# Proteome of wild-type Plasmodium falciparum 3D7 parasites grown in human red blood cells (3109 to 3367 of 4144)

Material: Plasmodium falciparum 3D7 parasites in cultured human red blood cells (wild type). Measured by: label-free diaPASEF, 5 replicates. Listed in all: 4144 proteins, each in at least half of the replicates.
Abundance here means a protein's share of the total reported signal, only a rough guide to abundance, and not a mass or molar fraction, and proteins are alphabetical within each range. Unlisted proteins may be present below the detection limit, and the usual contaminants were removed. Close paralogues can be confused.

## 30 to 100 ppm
Symbol	Protein id	Protein
CDPK2	Q8ICR0	Calcium-dependent protein kinase 2
PF10_0343	Q03400	S-antigen protein
PF3D7_0101800	Q8I2C0	Stevor
PF3D7_0106200	B9ZSI4	EF hand domain-containing protein, putative
PF3D7_0107700	B9ZSI6	Dolichyl-diphosphooligosaccharide--protein glycosyltransferase subunit OST3/OST6, putative
PF3D7_0113100	Q9U0N0	Surface-associated interspersed protein 1.1 (SURFIN 1.1)
PF3D7_0115000	Q8I2D1	Surface-associated interspersed protein 1.3 (SURFIN 1.3)
PF3D7_0201700	O96122	DnaJ protein, putative
PF3D7_0202900	A0A146M427	Palmitoyltransferase
PF3D7_0206000	O96154	DNA repair protein RAD2, putative
PF3D7_0208400	O96171	Phosphatase
PF3D7_0210800	O96190	Uncharacterized protein
PF3D7_0215600	O96235	Uncharacterized protein
PF3D7_0216200	O96240	DNA/RNA-binding protein Alba-like domain-containing protein
PF3D7_0218100	O96261	Uncharacterized protein
PF3D7_0306600	Q9NLB1	ATP synthase-associated protein, putative
PF3D7_0307900	O77320	Uncharacterized protein
PF3D7_0311400	O77365	Kinase-related protein PKRP, putative
PF3D7_0316400	O77391	CS domain-containing protein
PF3D7_0323100	O97299	Rab-GAP TBC domain-containing protein
PF3D7_0323200	O97300	Uncharacterized protein
PF3D7_0323300	O97301	Uncharacterized protein
PF3D7_0412300	Q9U0G7	Phosphopantothenoylcysteine synthetase, putative
PF3D7_0414600	Q8I1U2	Acylated pleckstrin-homology domain-containing protein, putative
PF3D7_0419900	B9ZSJ6	Phosphatidylinositol 4-kinase, putative
PF3D7_0505400	Q8I448	Uncharacterized protein
PF3D7_0506000	Q8I442	Uncharacterized protein
PF3D7_0518600	Q8I3S4	WD repeat-containing protein 26, putative
PF3D7_0519900	Q8I3R1	Uncharacterized protein
PF3D7_0524500	Q8I3M0	Uncharacterized protein
PF3D7_0525000	Q8I3L5	Zinc finger protein, putative
PF3D7_0525300	Q8I3L2	Uncharacterized protein
PF3D7_0530300	C0H4G8	Uncharacterized protein
PF3D7_0604700	C6KSP5	Glyoxalase I-like protein GILP
PF3D7_0605000	C6KSP8	50S ribosomal protein L24, putative
PF3D7_0605600	C6KSQ4	Nucleoside diphosphate kinase, putative
PF3D7_0605700	C6KSQ5	Uncharacterized protein
PF3D7_0609300	C6KSU0	Uncharacterized protein
PF3D7_0609900	C6KSU6	Tetratricopeptide repeat protein
PF3D7_0611600	C6KSW1	Basal complex transmembrane protein 1
PF3D7_0620700	C6KT47	DnaJ protein, putative
PF3D7_0624900	C6KT85	GAS8-like protein, putative
PF3D7_0707900	Q8IC10	Ribosome biogenesis protein NSA2 homolog
PF3D7_0709400	Q8IBZ5	Cg7 protein
PF3D7_0713100	Q8IBW5	Pfmc-2TM Maurer's cleft two transmembrane protein
PF3D7_0715100	Q8IBU9	c-Myc-binding protein, putative
PF3D7_0722600	Q8IBM7	U3 small nucleolar RNA-associated protein 7, putative
PF3D7_0725400	Q8IBJ7	Uncharacterized protein
PF3D7_0727500	Q8IBI2	mTERF domain-containing protein, putative
PF3D7_0728700	Q8IBH1	Alpha/beta hydrolase, putative
PF3D7_0801600	Q8IAL4	Uncharacterized protein
PF3D7_0802400	Q8IAM4	Cyclin N-terminal domain-containing protein
PF3D7_0803300	Q8IAN3	Mitogen-activated protein kinase organizer 1, putative
PF3D7_0803600.1	A0A146M1U1	GRAM domain-containing protein
PF3D7_0806000	C0H4S0	AAA family ATPase, putative
PF3D7_0809500	C0H4T2	Histone acetyltransferase subunit NuA4, putative
PF3D7_0811900	C0H4U1	RNA-binding protein, putative
PF3D7_0817200	Q8IB08	Uncharacterized protein
PF3D7_0830800	Q8IBD4	Surface-associated interspersed protein 8.2 (SURFIN 8.2)
PF3D7_0831000	Q8IBD6	PRESAN domain-containing protein
PF3D7_0906700	C0H521	Leucine-rich repeat protein
PF3D7_0908400	Q8I367	Uncharacterized protein
PF3D7_0909000	Q8I362	START domain-containing protein
PF3D7_0916200	Q8I2Z0	Uncharacterized protein
PF3D7_0917000	Q8I2Y3	Merozoite organizing protein
PF3D7_0917800	Q8I2X5	Uncharacterized protein
PF3D7_0926300	C0H563	Protein kinase, putative
PF3D7_0929600	Q8I2L4	G2 protein, putative
PF3D7_0934200	Q8I2H6	Uncharacterized protein
PF3D7_0937200	Q8I2E8	Lysophospholipase, putative
PF3D7_0937500	Q8I2E5	Rifin
PF3D7_1002000	Q8IK16	Uncharacterized protein
PF3D7_1007300	Q8IJW9	RING zinc finger protein, putative
PF3D7_1010800	Q8IJT7	50S ribosomal protein L22, mitochondrial, putative
PF3D7_1012100	Q8IJS4	Uncharacterized protein
PF3D7_1016700	Q8IJN1	PRESAN domain-containing protein
PF3D7_1022100	C6S3D3	Methyltransferase, putative
PF3D7_1028100	Q8IJC3	Protoporphyrinogen oxidase
PF3D7_1034100	C6S3E2	Uncharacterized protein
PF3D7_1034800	A0A143ZYJ4	Uncharacterized protein
PF3D7_1035100	Q8IJ58	Merozoite surface protein 6
PF3D7_1036700	A0A143ZZR4	Phosducin-like protein 2, putative
PF3D7_1037000	A0A143ZYZ7	DNA-directed DNA polymerase
PF3D7_1037800	Q8IJ29	Dynein intermediate chain, putative
PF3D7_1038600	Q8IJ25	Uncharacterized protein
PF3D7_1105500	Q8I714	Centrin-4
PF3D7_1114600	Q8IIL6	Uncharacterized protein
PF3D7_1122800	Q8IID5	Calcium-dependent protein kinase 6
PF3D7_1129800	Q8II65	Uncharacterized protein
PF3D7_1133600	Q8II29	Uncharacterized protein
PF3D7_1136200	Q8II02	Uncharacterized protein
PF3D7_1139100	Q8IHX4	RNA-binding protein, putative
PF3D7_1141200	A0A144A102	ATP synthase-associated protein, putative
PF3D7_1146900	C6S3G6	Protein YIPF
PF3D7_1147500	Q8IHP6	CAAX farnesyltransferase subunit beta
PF3D7_1147900	Q8IHP2	Peroxisome assembly protein 22, putative
PF3D7_1203100	Q8I614	Uncharacterized protein
PF3D7_1207800	Q8I5W9	Uncharacterized protein
PF3D7_1213500	Q8I5S0	Integral membrane protein GPR180, putative
PF3D7_1214600	Q8I5R0	Adrenodoxin-type ferredoxin, putative
PF3D7_1217500	Q8I5N3	Uncharacterized protein
PF3D7_1222600	Q8I5I9	AP2 domain transcription factor AP2-G
PF3D7_1226500	Q8I5F2	Heptatricopeptide repeat and RAP domain-containing protein, putative
PF3D7_1227300	Q8I5E5	Uncharacterized protein
PF3D7_1231900	Q8I5A2	WD repeat-containing protein, putative
PF3D7_1238700	A0A144A4I8	BTB/POZ domain-containing protein, putative
PF3D7_1243900	Q8I4Z1	C2 domain-containing protein
PF3D7_1246300	Q8I4W9	Clathrin adaptor domain-containing protein, putative
PF3D7_1247100	Q8I4W1	Uncharacterized protein
PF3D7_1250900	Q8I4S5	Uncharacterized protein
PF3D7_1251800	Q8I4R6	Uncharacterized protein
PF3D7_1304700	Q76NM8	Cyclin
PF3D7_1305500	Q8IER0	Mitogen-activated protein kinase phosphatase 1, putative
PF3D7_1308400	C0H5A6	Uncharacterized protein
PF3D7_1309200	Q8IEM2	Protein phosphatase PPM6, putative
PF3D7_1314900	Q8IEG6	General transcription factor IIH subunit
PF3D7_1317700	Q8IED9	Uncharacterized protein
PF3D7_1319600	A0A5K1K8F4	ACDC domain-containing protein, putative
PF3D7_1320200	Q8IEB1	TBC domain protein, putative
PF3D7_1320500	C0H5C6	SNARE protein, putative
PF3D7_1325300	C0H5D4	Uncharacterized protein
PF3D7_1332500	Q8IE03	SAM-dependent RNA methyltransferase, putative
PF3D7_1334800	Q8IDY0	MSP7-like protein
PF3D7_1338000	C0H5F8	LMBR1 domain-containing protein, putative
PF3D7_1342500	Q8IDR4	Sporozoite protein essential for cell traversal
PF3D7_1342700	Q8IDR2	DNA-directed RNA polymerases I, II, and III subunit RPABC4, putative
PF3D7_1345000	C0H5H2	RING-type domain-containing protein
PF3D7_1345500	Q8IDP1	Ubiquitin-conjugating enzyme E2
PF3D7_1348900	A0A5K1K8Y7	Uncharacterized protein
PF3D7_1369600	A0A5K1K942	Uncharacterized protein
PF3D7_1371900	C0H5M6	Uncharacterized protein
PF3D7_1402800	Q8IM62	Uncharacterized protein
PF3D7_1407700	Q8IM17	Uncharacterized protein
PF3D7_1415200	Q8ILU4	DNA-directed RNA polymerases I and III subunit RPAC2, putative
PF3D7_1422200	Q8ILN0	Uncharacterized protein
PF3D7_1427100	Q8ILJ3	Lipase, putative
PF3D7_1432400	Q8ILD9	Leucine-rich repeat protein
PF3D7_1440100	Q8IL69	Rad21_Rec8_N domain-containing protein
PF3D7_1440700	Q8IL63	AP-3 complex subunit mu, putative
PF3D7_1442700	Q8IL44	Uncharacterized protein
PF3D7_1444400	Q8IL27	Uncharacterized protein
PF3D7_1453100	Q8IKU6	Dynactin subunit 4, putative
PF3D7_1453900	Q8IKT9	Uncharacterized protein
PF3D7_1456000	Q8IKR9	AP2 domain transcription factor, putative
PF3D7_1459300	Q8IKN8	OPA3-like protein, putative
PF3D7_1467200	Q8IKG5	WD repeat-containing protein 79, putative
PF3D7_1470000	C6S3K2	Ubiquitin-like protein ATG12
PF3D7_1470100	Q8IKD7	Uncharacterized protein
PF3D7_1470800	Q8IKD0	Chloroquine resistance marker protein
PF3D7_1472700	Q8IKB1	DNA-directed RNA polymerase, alpha subunit, putative
PFF1365c	C6KTB7	Putative E3 ubiquitin-protein ligase protein PFF1365c
rps7	Q25819	Apicoplast ribosomal protein S7
SET1	C6KTD2	Putative histone-lysine N-methyltransferase 1
SufC	Q8ILW0	Iron-sulfur cluster assembly protein SufC

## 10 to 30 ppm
Gene	Protein id	Protein
CDPK5	A0A5K1K8H0	Calcium-dependent protein kinase 5
Isd11	Q8IEK7	Protein Isd11
MAL8P1.12	Q8IBB8	Uncharacterized protein MAL8P1.12
myb1	Q8IEF6	Myb1 protein
PF3D7_0107200	B9ZSI5	CCR4 domain-containing protein 3, putative
PF3D7_0109500	Q8I249	N-acetyltransferase, GNAT family, putative
PF3D7_0109600	Q8I248	Cold-shock protein, putative
PF3D7_0203600	O96137	Uncharacterized protein
PF3D7_0211400	Q7KWI9	Beta-ketoacyl-ACP synthase III
PF3D7_0220700	Q8I653	Exported protein (Hyp9)
PF3D7_0308700	O77326	Uncharacterized protein
PF3D7_0321500	O97289	Peptidase, putative
PF3D7_0404800	Q8I1Y1	Uncharacterized protein
PF3D7_0417700	C0H4B2	Chorein N-terminal domain-containing protein
PF3D7_0419400	Q8I1P3	Oocyst capsule protein
PF3D7_0420200	Q8I1N7	Holo-[acyl-carrier-protein] synthase, putative
PF3D7_0421100	Q8IFQ4	Erythrocyte membrane protein 1, PfEMP1
PF3D7_0422800	C0H4C0	Serpentine receptor, putative
PF3D7_0502200	Q8I478	Protein Mpv17, putative
PF3D7_0503600	Q8I465	Myosin B
PF3D7_0515300	Q8I3V5	Phosphatidylinositol 3-kinase
PF3D7_0517600	Q8I3T2	F-actin-capping protein subunit beta
PF3D7_0521200	C0H4F4	Uncharacterized protein
PF3D7_0526700	Q8I3J8	Uncharacterized protein
PF3D7_0607200	C6KSS0	RING zinc finger protein, putative
PF3D7_0609200	C6KST9	Citrate synthase-like protein, putative
PF3D7_0614200	C6KSY3	Cytosolic Fe-S cluster assembly factor NAR1, putative
PF3D7_0615000	C6KSZ1	Uncharacterized protein
PF3D7_0616500	C6KT06	TRAP-like protein
PF3D7_0622200	C6KT59	Radical SAM protein, putative
PF3D7_0632700	C6KTF8	Rifin
PF3D7_0710800	Q8IBY2	Protein transport protein USE1, putative
PF3D7_0714600	Q8IBV1	Uncharacterized protein
PF3D7_0721800	Q8IBN3	Uncharacterized protein
PF3D7_0722000	Q8IBN2	RanBP2-type domain-containing protein
PF3D7_0723500	Q8IBL8	Dynactin subunit 5, putative
PF3D7_0727700	Q8IBI0	Uncharacterized protein
PF3D7_0730000	Q8IBG0	Uncharacterized protein
PF3D7_0732900	Q8IBD9	Rifin
PF3D7_0806600	C0H4S3	Kinesin-like protein, putative
PF3D7_0814100	C0H4U6	Uncharacterized protein
PF3D7_0816700	C0H4V0	Trafficking protein particle complex subunit 2-like protein, putative
PF3D7_0827800	Q8IBB0	SET domain protein, putative
PF3D7_0902300	Q8I3C5	Serine/threonine protein kinase, FIKK family
PF3D7_0906000	C0H520	Exoribonuclease II
PF3D7_0908800	Q8I364	Mitochondrial carrier protein, putative
PF3D7_0909200	Q8I360	GDP-fucose protein O-fucosyltransferase 2
PF3D7_0913000	Q8I322	DUF2423 domain-containing protein
PF3D7_0917200	Q8I2Y1	Uncharacterized protein
PF3D7_0919300	Q8I2W0	Thioredoxin-like protein 1, putative
PF3D7_0921300	Q8I2U0	RAP domain-containing protein
PF3D7_0928600	Q8I2M3	Uncharacterized protein
PF3D7_0932400	Q8I2J2	Peptide chain release factor 1
PF3D7_0933300	C0H587	Uncharacterized protein
PF3D7_0936700	Q8I2F3	Lysophospholipase, putative
PF3D7_1001000	Q8IK27	Plasmodium RESA N-terminal domain-containing protein
PF3D7_1001200	Q8IK24	Acyl-CoA binding protein, isoform 2, ACBP2
PF3D7_1001800	Q8IK18	PRESAN domain-containing protein
PF3D7_1004700	Q8IJZ0	Uncharacterized protein
PF3D7_1016600	C6S3C7	PRESAN domain-containing protein
PF3D7_1031800	Q8IJ87	Uncharacterized protein
PF3D7_1104500	Q8IIV7	WD repeat-containing protein, putative
PF3D7_1111600	A0A143ZZC6	Endonuclease/exonuclease/phosphatase family protein, putative
PF3D7_1124500	Q8IIB8	Pyruvate dehydrogenase E1 component subunit alpha
PF3D7_1202300	A0A144A1B4	Dynein heavy chain, putative
PF3D7_1205400	Q8I5Z1	Kelch domain-containing protein, putative
PF3D7_1211300	Q8I5T7	DNA helicase
PF3D7_1211500	Q8I5T6	Mitochondrial ribosomal protein S18, putative
PF3D7_1211600	Q8I5T5	Lysine-specific histone demethylase 1, putative
PF3D7_1215700	Q8I5Q0	Uncharacterized protein
PF3D7_1221900	Q8I5J4	Uncharacterized protein
PF3D7_1225400	Q8I5G3	rRNA-processing protein, putative
PF3D7_1235800	Q8I565	Peptidase_M14 domain-containing protein
PF3D7_1238400	A0A144A160	Uncharacterized protein
PF3D7_1242400	Q8I505	GAS8-like protein, putative
PF3D7_1247700	A0A144A0Z5	Uncharacterized protein
PF3D7_1250800	Q8I4S6	DNA repair protein rhp16, putative
PF3D7_1251600	Q8I4R8	Uncharacterized protein
PF3D7_1321300	Q8IEA1	Uncharacterized protein
PF3D7_1325600	Q8IE63	Mitochondrial fission 1 protein
PF3D7_1329700	A0A5K1K8W4	Apicoplast calcium binding protein 1
PF3D7_1341800	Q8IDS1	Inner membrane complex protein 1k, putative
PF3D7_1359600	A0A5K1K8U0	K Homology domain-containing protein
PF3D7_1361500.1	C0H5J8	PH domain-containing protein, putative
PF3D7_1366000	Q8ID49	Uncharacterized protein
PF3D7_1368700	Q8ID23	Mitochondrial carrier protein, putative
PF3D7_1369200	A0A5K1K8M3	Development protein
PF3D7_1403100	C6S3H2	Condensin complex subunit 1, putative
PF3D7_1405700	Q8IM37	RING zinc finger protein, putative
PF3D7_1406600	Q8IM28	ATP-dependent Clp protease regulatory subunit ClpC
PF3D7_1412200	Q8ILX2	MORN repeat protein
PF3D7_1412400	Q8ILX0	PIPK domain-containing protein
PF3D7_1416000	A0A144A2E6	Uncharacterized protein
PF3D7_1426600	Q8ILJ8	Uncharacterized protein
PF3D7_1431200	Q8ILF3	OST-HTH associated domain protein, putative
PF3D7_1436200	Q8ILA2	Basal complex protein BCP1
PF3D7_1437100	Q8IL95	Rubredoxin-like domain-containing protein
PF3D7_1442000	Q8IL50	ADP-ribosylation factor, putative
PF3D7_1450200	C6S3J2	Uncharacterized protein
PF3D7_1456600	Q8IKR3	Mitochondrial ribosomal protein L28, putative
PF3D7_1460800	Q8IKM4	snRNA-activating protein complex subunit 3, putative
PF3D7_1462400	Q8IKL0	Uncharacterized protein
PF3D7_1476800	Q8IK68	Lysophospholipase, putative
SETVS	Q8IE95	Variant-silencing SET domain-containing protein
tlp1	Q8IKL4	Thioredoxin-like protein